**Guanine nucleotide-binding protein-like 1 (GNL1) in Homo sapiens [P36915] (entries 1 to 259 of 777)**

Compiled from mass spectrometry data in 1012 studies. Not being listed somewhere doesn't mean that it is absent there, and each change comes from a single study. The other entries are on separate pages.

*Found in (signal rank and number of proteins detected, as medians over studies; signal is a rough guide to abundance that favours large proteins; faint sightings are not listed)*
  lymphoma cell lines: rank 770 of 9100 (1 study)
  medulloblastoma tumor: rank 750 of 8300 (1 study)
  blood: rank 490 of 3400 (1 study)
  entorhinal cortex: rank 600 of 4800 (1 study)
  PeTa cells: rank 550 of 3700 (1 study)
  cardiac organoids: rank 830 of 6600 (1 study)
  WaGa cells (Homo sapiens with Merkel cell polyomavirus): rank 680 of 4200 (1 study)
  MDA-MB-468 cells: rank 800 of 5600 (5 studies, 640 to 1600)
  medulloblastoma: rank 940 of 7700 (2 studies, 720 to 1200)
  premotor cortex: rank 650 of 3700 (1 study)
  SW1990 cells: rank 900 of 7000 (1 study)
  T24 cells: rank 840 of 6100 (2 studies, 82 to 1600)
  CA1 region of hippocampus: rank 790 of 5300 (1 study)
  MKL-1 cells (Homo sapiens with Merkel cell polyomavirus): rank 690 of 3900 (1 study)
  hippocampal graft (Homo sapiens with Mus musculus): rank 970 of 7600 (1 study)
  92-1 cells: rank 610 of 2900 (1 study)
  intestinal organoid monolayers (Homo sapiens with microbial community): rank 920 of 6300 (1 study)
  hippocampus: rank 760 of 4200 (3 studies, 590 to 1100)
  perirhinal cortex: rank 820 of 4900 (1 study)
  1321N1 cells: rank 1200 of 11000 (1 study)
  prefrontal cortex: rank 840 of 4900 (2 studies, 820 to 860)
  UPMM2 cells: rank 690 of 3000 (1 study)
  H1299 cells: rank 1100 of 7300 (3 studies, 1000 to 1200)
  cortical organoids: rank 910 of 4900 (4 studies, 840 to 950)
  iPSC-derived cortical neurons: rank 980 of 5500 (2 studies, 660 to 1300)
  temporal cortex: rank 920 of 4800 (2 studies, 910 to 940)
  Jurkat cells: rank 1100 of 6300 (16 studies, middle half 970 to 1500)
  placenta barrier model: rank 1100 of 7000 (1 study)
  OVSAHO cells: rank 970 of 5000 (1 study)
  A431/CCKBR cells: rank 820 of 3500 (1 study)
  COR-L24 cells: rank 1300 of 8500 (1 study)
  SaOS-2 cells: rank 1200 of 7000 (1 study)
  substantia nigra: rank 1000 of 5000 (2 studies, 960 to 1100)
  brain: rank 960 of 4500 (4 studies, 750 to 1100)
  EGI-1 cells: rank 1100 of 5800 (1 study)
  Hep3B2.1-7 cells: rank 1200 of 6600 (1 study)
  MOLT-4 cells: rank 1100 of 5600 (2 studies, 980 to 1200)
  UPMM3 cells: rank 830 of 3200 (1 study)
  RKO cells: rank 1100 of 5200 (9 studies, middle half 1000 to 1600)
  motor cortex: rank 820 of 3000 (1 study)
  brain endothelial cells: rank 1400 of 8500 (1 study)
  UPMD2 cells: rank 840 of 3200 (1 study)
  SK-N-SH cells (Homo sapiens with Severe acute respiratory syndrome coronavirus 2): rank 1000 of 4600 (1 study)
  cerebral cortex: rank 1100 of 5500 (5 studies, 760 to 1400)
  iPSC-derived neural cells: rank 1400 of 8300 (1 study)
  LS180 cells: rank 1600 of 11000 (1 study)
  kidney endothelial cells: rank 1400 of 8500 (1 study)
  lung endothelial cells: rank 1400 of 8500 (1 study)
  Merkel cell carcinoma xenograft tumor (Homo sapiens with Mus musculus): rank 1600 of 11000 (1 study)
  SNU-423 cells: rank 1200 of 6600 (1 study)
  midbrain organoids: rank 1000 of 4400 (2 studies, 900 to 1100)
  lentoid bodies: rank 1400 of 8700 (1 study)
  HK-2 cells (Homo sapiens with Severe acute respiratory syndrome coronavirus 2): rank 1000 of 4300 (1 study)
  RC-K8 cells: rank 1400 of 7800 (1 study)
  prostate tumor orthograft (Homo sapiens with Mus musculus): rank 860 of 3000 (1 study)
  iPSC-derived dopaminergic neurons: rank 1500 of 8800 (1 study)
  MO3.13 cells: rank 890 of 3200 (1 study)
  HEK293A cells: rank 1100 of 4400 (1 study)
  A431 cells: rank 1300 of 6200 (4 studies, 810 to 2600)
  DAOY cells: rank 1200 of 5900 (2 studies, 980 to 1500)
  CaOV3 cells: rank 1200 of 5000 (1 study)
  OVCAR-8 cells: rank 1300 of 6000 (3 studies, 1100 to 1300)
  CD4+CCR6+ T cells: rank 1200 of 5000 (1 study)
  SNU-C5 cells (Homo sapiens with Escherichia coli): rank 1600 of 9100 (1 study)
  exocrine pancreas: rank 1300 of 6700 (1 study)
  OCI-Ly1 cells: rank 1500 of 7900 (1 study)
  CHME3 cells: rank 1000 of 3800 (1 study)
  NIH:OVCAR-3 cells: rank 1200 of 4900 (1 study)
  tumor: rank 1300 of 6200 (1 study)
  urothelial tumoroids: rank 1000 of 3800 (1 study)
  cultured cancer cells: rank 1500 of 8300 (1 study)
  GSC456 glioblastoma stem cells: rank 1400 of 7000 (1 study)
  IGROV1 cells: rank 1200 of 5200 (1 study)
  SK-MEL-28 cells: rank 1800 of 11000 (1 study)
  aortic smooth muscle cells: rank 1200 of 5300 (1 study)
  QBI-293 cells: rank 1400 of 7000 (1 study)
  KMS-34 cells: rank 1200 of 4700 (1 study)
  frontal cortex: rank 1100 of 3900 (4 studies, 860 to 1500)
  MRC-5 cells: rank 1300 of 5900 (1 study)
  RD cells (Homo sapiens with Enterovirus A71): rank 880 of 2600 (1 study)
  middle temporal gyrus: rank 980 of 3200 (1 study)
  blood outgrowth endothelial cells: rank 1600 of 8300 (1 study)
  synovial fibroblasts: rank 1300 of 6000 (1 study)
  liver endothelial cells: rank 1600 of 8400 (1 study)
  iPSC-derived neuronal cells: rank 1500 of 7600 (1 study)
  sensorimotor cortex: rank 1000 of 3200 (1 study)
  MDA-MB-415 cells: rank 1100 of 4000 (1 study)
  H441 cells: rank 1600 of 7700 (2 studies, 1500 to 1600)
  parietal cortex: rank 1100 of 3700 (1 study)
  endothelial colony forming cells: rank 1600 of 8300 (1 study)
  cancer-associated fibroblasts: rank 1500 of 6700 (2 studies, 640 to 2300)
  cerebellum: rank 1100 of 3700 (5 studies, 750 to 1300)
  cardiac endothelial cells: rank 1600 of 8400 (1 study)
  pancreatic neuroendocrine neoplasm: rank 1500 of 7000 (1 study)
  SNU-C5 cells: rank 1600 of 8000 (1 study)
  SH-SY5Y cells: rank 1500 of 7300 (14 studies, middle half 1200 to 1900)
  Ewing sarcoma xenograft tumors (Homo sapiens with Mus musculus): rank 1300 of 5600 (1 study)
  patient-derived glioblastoma cells: rank 1200 of 4100 (1 study)
  AC16 cells (Homo sapiens with Severe acute respiratory syndrome coronavirus 2): rank 1200 of 4400 (1 study)
  temporal lobe: rank 1100 of 3800 (1 study)
  MRC-5 cells (Homo sapiens with Simian adenovirus Y25 with Severe acute respiratory syndrome coronavirus 2): rank 1400 of 5900 (1 study)
  NCI-H2030 cells: rank 1400 of 5600 (2 studies, 1100 to 1600)
  MEG-01 cells: rank 1600 of 7300 (2 studies, 1300 to 1800)
  CD4+ T cells: rank 1600 of 7700 (3 studies, 1200 to 4400)
  NCI-H929 cells: rank 1700 of 8500 (1 study)
  JJN-3 cells: rank 1700 of 8400 (1 study)
  dentate gyrus: rank 1300 of 4900 (1 study)
  A2780 cells: rank 1600 of 7300 (3 studies, 1500 to 1900)
  iPSC-derived astrocytes: rank 1600 of 6800 (4 studies, 1500 to 2600)
  cultured breast cell line: rank 1600 of 6900 (1 study)
  LGG275 astrocytoma cells: rank 1400 of 5300 (1 study)
  AC16 cells: rank 1500 of 6500 (2 studies, 1300 to 1700)
  NB1 cells: rank 1800 of 8300 (2 studies, 1500 to 2000)
  LNCaP AI cells: rank 1600 of 6700 (1 study)
  T47D cells: rank 1400 of 5600 (5 studies, 860 to 1900)
  DU145 cells: rank 1500 of 6200 (2 studies, 1300 to 1800)
  A673 cells: rank 1500 of 5900 (2 studies, 1400 to 1500)
  LS174T cells: rank 1300 of 4700 (2 studies, 930 to 1700)
  Panc-1 cells: rank 1500 of 6200 (6 studies, 990 to 3500)
  SW1463 cells: rank 1800 of 8600 (1 study)
  naive T cells: rank 1400 of 5400 (1 study)
  telencephalic organoids: rank 1500 of 5900 (1 study)
  LP-1 cells: rank 1800 of 8100 (1 study)
  Huh7 cells: rank 1700 of 7600 (7 studies, 1300 to 2500)
  olfactory bulb: rank 1100 of 3000 (2 studies, 980 to 1200)
  olfactory neuroepithelial cells: rank 1100 of 2900 (1 study)
  glioma stem cells: rank 1600 of 7000 (3 studies, 1600 to 2100)
  NLF cells: rank 1200 of 3600 (1 study)
  DKFZ-BT66 cells: rank 1500 of 5700 (1 study)
  cerebral organoids: rank 1600 of 6500 (6 studies, 650 to 2700)
  epidermis of skin equivalent: rank 1200 of 3700 (1 study)
  sperm: rank 1400 of 5000 (4 studies, 900 to 2600)
  bone marrow mesenchymal stromal cells: rank 1500 of 5800 (1 study)
  testis: rank 1200 of 3900 (2 studies, 1200 to 1300)
  iPSC-derived midbrain dopaminergic neurons: rank 1600 of 6800 (2 studies, 1500 to 1800)
  differentiated neural progenitor cells: rank 1500 of 5900 (1 study)
  NALM-6 cells: rank 1800 of 8100 (1 study)
  BT-20 cells: rank 1600 of 6000 (2 studies, 1400 to 1800)
  tonsil: rank 1400 of 5000 (1 study)
  Caco-2 cells (Homo sapiens with Severe acute respiratory syndrome coronavirus 2): rank 1400 of 5100 (4 studies, 850 to 1700)
  iPSC-derived retinal pigment epithelium: rank 1800 of 7600 (1 study)
  LX-2 cells: rank 1700 of 7300 (2 studies, 1700 to 1800)
  ovarian tumor: rank 1700 of 7300 (3 studies, 1700 to 2400)
  jejunal enteroids: rank 1700 of 6700 (1 study)
  embryoid bodies: rank 1700 of 7200 (1 study)
  glioblastoma stem cells: rank 1200 of 3400 (1 study)
  brain microvascular endothelial cells: rank 1400 of 4900 (5 studies, 1300 to 2500)
  pluripotent stem cell-derived neurons: rank 1300 of 4100 (1 study)
  kidney tubular epithelial cells: rank 2000 of 9200 (1 study)
  aortic endothelial cells: rank 1600 of 6100 (2 studies, 1400 to 1800)
  MOLM-13 cells: rank 1800 of 7600 (2 studies, 1600 to 2000)
  BJ-5ta cells: rank 1700 of 6400 (1 study)
  amygdala: rank 860 of 1700 (1 study)
  KURAMOCHI cells: rank 1500 of 5100 (1 study)
  VL-17A cells: rank 1600 of 6100 (1 study)
  fibroblasts (Homo sapiens with human cytomegalovirus): rank 1700 of 6600 (1 study)
  iPSC-derived astrocytes (Homo sapiens with JC polyomavirus): rank 1800 of 7600 (1 study)
  GAMG cells: rank 1700 of 7000 (2 studies, 1600 to 1900)
  Calu-3 cells (Homo sapiens with Severe acute respiratory syndrome coronavirus 2): rank 1800 of 7400 (4 studies, 1700 to 2100)
  dermal microvascular endothelial cells: rank 1700 of 6700 (2 studies, 980 to 2400)
  OPM-2 cells: rank 1900 of 8100 (1 study)
  NCI-H660 cells: rank 2000 of 9500 (1 study)
  SET-2 cells: rank 1600 of 5900 (1 study)
  CD34+ hematopoietic stem/progenitor cells: rank 1800 of 7000 (1 study)
  OMM2.5 cells: rank 1200 of 3400 (1 study)
  urothelial tumor cells: rank 1300 of 3700 (1 study)
  Ishikawa cells: rank 1600 of 5400 (2 studies, 1100 to 2000)
  BT-549 cells: rank 1600 of 5900 (4 studies, 1200 to 1700)
  Expi293F cells: rank 1200 of 3400 (1 study)
  iPSC-derived cardiomyocyte differentiation culture: rank 1400 of 4400 (1 study)
  neural stem cells: rank 2000 of 8400 (2 studies, 1900 to 2100)
  ACH-3P cells: rank 1100 of 2600 (1 study)
  22Rv1 cells: rank 1500 of 5100 (9 studies, middle half 1200 to 2100)
  Caco-2 cells: rank 1500 of 5200 (5 studies, 180 to 1700)
  SW480 cells: rank 1800 of 6700 (8 studies, middle half 1500 to 2100)
  cortical neurons: rank 1000 of 2200 (1 study)
  HCT116 cells: rank 1600 of 5400 (32 studies, middle half 1400 to 1800)
  NB4 cells: rank 1500 of 4900 (2 studies, 1400 to 1600)
  pericytes: rank 1700 of 6500 (1 study)
  dermal fibroblasts: rank 1600 of 5800 (7 studies, 800 to 3800)
  Ramos cells: rank 1500 of 4500 (5 studies, 680 to 2300)
  UM-UC-3 cells: rank 1400 of 4100 (2 studies, 1200 to 1600)
  MDA-MB-231-LM2 cells: rank 1600 of 5600 (1 study)
  OECM-1 cells: rank 1800 of 6700 (1 study)
  pancreas: rank 1700 of 6200 (3 studies, 1500 to 2300)
  cartilage chondrocytes: rank 1200 of 3100 (1 study)
  RPMI-8226 cells: rank 1700 of 6200 (2 studies, 1100 to 2300)
  HUVEC: rank 1800 of 6500 (5 studies, 1300 to 2700)
  organotypic epidermis: rank 1800 of 6700 (1 study)
  trophoblast stem cells: rank 1600 of 5200 (2 studies)
  SK-MEL-2 cells: rank 1800 of 6600 (1 study)
  MFM223 and MDA-MB-231 cells: rank 1800 of 6900 (1 study)
  colon cancer cells: rank 1700 of 6100 (1 study)
  colon organoids: rank 1600 of 5400 (2 studies, 1500 to 1700)
  KM12SM cells: rank 1800 of 6700 (1 study)
  HUVEC-CS cells: rank 1700 of 5900 (1 study)
  U2OS cells: rank 1600 of 5200 (18 studies, middle half 1400 to 2000)
  SCC13 cells: rank 1500 of 4400 (1 study)
  KCNR cells: rank 2100 of 8700 (1 study)
  MM6 cells: rank 1700 of 5900 (1 study)
  CD8+ T cells: rank 1200 of 2800 (2 studies, 1100 to 1300)
  Flp-In T-REx 293 cells: rank 2000 of 8300 (1 study)
  293T cells (Homo sapiens with Severe acute respiratory syndrome coronavirus 2): rank 1900 of 7600 (1 study)
  U-87 MG cells: rank 1900 of 7400 (3 studies, 1200 to 2600)
  osteoblasts: rank 1900 of 7100 (1 study)
  giant cell tumor of bone cells: rank 1900 of 7000 (1 study)
  MAST109 cells: rank 2100 of 8700 (1 study)
  BT40 cells: rank 1500 of 4600 (1 study)
  293T cells: rank 2000 of 7600 (1 study)
  A1847 cells: rank 1500 of 4400 (1 study)
  skin tumor: rank 1800 of 6500 (1 study)
  memory T cells: rank 1700 of 5500 (1 study)
  HT-29 cells: rank 2000 of 7500 (5 studies, 1300 to 2400)
  SW620 cells: rank 1900 of 6700 (4 studies, 1300 to 2200)
  MD55A3 cells: rank 2000 of 7700 (1 study)
  HEL92.1.7 cells: rank 1800 of 5800 (1 study)
  white matter: rank 1200 of 2600 (5 studies, 610 to 1900)
  MNT-1 cells: rank 1700 of 5800 (2 studies, 1400 to 2100)
  K562 cells: rank 1800 of 5900 (24 studies, middle half 1500 to 2000)
  HEK293 cells: rank 1800 of 6000 (44 studies, middle half 1500 to 2200)
  Calu-3 cells: rank 2000 of 7400 (2 studies, 1600 to 2300)
  neurons: rank 1800 of 5800 (1 study)
  mobilized peripheral blood CD34+ cells: rank 2100 of 8300 (1 study)
  KM12C cells: rank 1900 of 6800 (1 study)
  brain organoids (Homo sapiens with Oropouche virus): rank 1700 of 5200 (1 study)
  HCC1937 cells: rank 1500 of 4100 (1 study)
  hTERT RPE-1 cells: rank 2100 of 7800 (2 studies, 1700 to 2500)
  melanoma: rank 2000 of 7300 (3 studies, 1500 to 2400)
  induced pluripotent stem cells: rank 2000 of 7500 (16 studies, middle half 1900 to 2400)
  mesangial cells: rank 1900 of 6800 (1 study)
  SW1710 cells: rank 1200 of 2500 (1 study)
  HCCLM3 cells: rank 1800 of 5800 (1 study)
  LNCaP-abl cells: rank 1000 of 1900 (1 study)
  BEAS-2B cells: rank 1700 of 5100 (2 studies, 1400 to 2000)
  intervertebral disc: rank 880 of 1400 (1 study)
  double-positive cells: rank 1800 of 5800 (1 study)
  glioblastoma cells: rank 1900 of 6400 (5 studies, 1600 to 2500)
  H4 cells: rank 1700 of 5100 (1 study)
  pericytes (Homo sapiens with Human immunodeficiency virus 1 with Severe acute respiratory syndrome coronavirus 2): rank 1900 of 6500 (1 study)
  pancreatic islets: rank 1600 of 4700 (3 studies, 820 to 2700)
  pancreatic stroma: rank 1700 of 5300 (1 study)
  2-cell embryo: rank 1900 of 6100 (1 study)
  UT-7 cells: rank 1800 of 5900 (1 study)
  TIG-3 cells: rank 2000 of 6700 (1 study)
  PSN1 cells: rank 2300 of 8900 (1 study)
  adrenal gland: rank 2000 of 6900 (2 studies, 1800 to 2200)
  HFFF2 cells (Homo sapiens with Human betaherpesvirus 5): rank 2000 of 6800 (1 study)
  high-grade glioma: rank 1400 of 3500 (2 studies, 1100 to 1700)
  CD8+ CAR-T cells: rank 1900 of 6400 (1 study)
  NCI-H1568 cells: rank 2000 of 7200 (1 study)
  iPSC-derived neurons: rank 2000 of 6800 (6 studies, 1100 to 2400)
  D283 Med cells: rank 2400 of 9600 (1 study)
  HAP1 cells: rank 2000 of 7100 (10 studies, middle half 1800 to 2300)
  differentiated neurons: rank 1400 of 3200 (1 study)
  foreskin fibroblasts: rank 1700 of 5100 (2 studies, 1500 to 2000)
  articular chondrocytes: rank 2100 of 7200 (1 study)
  RS4;11 cells: rank 1900 of 5800 (1 study)
  GP2d cells: rank 1900 of 6200 (1 study)
  H460 cells: rank 2000 of 6500 (1 study)